## Lrp4 – Low-density lipoprotein receptor-related protein 4 in Rattus norvegicus

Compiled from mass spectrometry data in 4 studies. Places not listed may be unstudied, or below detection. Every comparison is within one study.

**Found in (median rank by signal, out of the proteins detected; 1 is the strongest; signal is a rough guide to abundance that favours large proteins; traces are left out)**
• frontal cortex  no. 3100 of 5800 (2 studies, 2000 to 4100)
• primitive heart tube  no. 3800 of 7100 (1 study)
• heart primordium  no. 4200 of 7200 (1 study)

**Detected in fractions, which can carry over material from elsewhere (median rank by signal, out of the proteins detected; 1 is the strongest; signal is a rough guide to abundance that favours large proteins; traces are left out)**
• L6 myoblasts, membranes  no. 200 of 6200 (1 study)

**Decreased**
• 3 days of differentiation vs undifferentiated myoblasts, in membrane-enriched fraction of rat L6 myoblast cell line differentiated into myotubes: 1.6x (n=3)
• 7-day myotubes vs undifferentiated myoblasts, in membrane-enriched fraction of rat L6 myoblast cell line differentiated into myotubes: 2.9x (n=3)